mark2b Non-specific serine/threonine protein kinase in Danio rerio [A0A0R4IJG1]

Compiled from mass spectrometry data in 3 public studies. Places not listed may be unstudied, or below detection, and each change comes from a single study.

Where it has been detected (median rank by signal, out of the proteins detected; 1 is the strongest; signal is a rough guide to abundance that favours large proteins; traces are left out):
• sperm | #2100 of 4700 (1 study)
• larva | #3200 of 6000 (1 study)
• larval trunk | #3500 of 5700 (1 study)